B4GALT5 Beta-1,4-galactosyltransferase 5 in Sus scrofa

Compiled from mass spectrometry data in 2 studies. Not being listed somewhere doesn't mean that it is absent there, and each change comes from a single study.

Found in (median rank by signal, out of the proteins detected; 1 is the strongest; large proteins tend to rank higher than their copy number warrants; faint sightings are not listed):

- distal colon	#1200 of 3200 (1 study)
- duodenum	#1300 of 3500 (1 study)
- proximal colon	#1500 of 3500 (1 study)
- anterior pituitary cells	#3000 of 6400 (1 study)

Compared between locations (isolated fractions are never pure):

- jejunum vs proximal colon [gastrointestinal mucus of adult pig]: 1.7× lower (n=3)